SPAC30D11.11 Uncharacterized protein C30D11.11, Schizosaccharomyces pombe

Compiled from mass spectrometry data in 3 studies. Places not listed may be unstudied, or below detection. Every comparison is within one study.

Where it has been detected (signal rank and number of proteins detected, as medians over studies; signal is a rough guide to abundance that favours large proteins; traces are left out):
* cultured cells; no. 1500 of 3000 (2 studies, 1300 to 1700)

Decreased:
* phosphate-free medium for 12 h vs before starvation [Schizosaccharomyces pombe whole-cell lysates]: 1.7x
* phosphate-free medium for 24 h vs before starvation [Schizosaccharomyces pombe whole-cell lysates]: 2x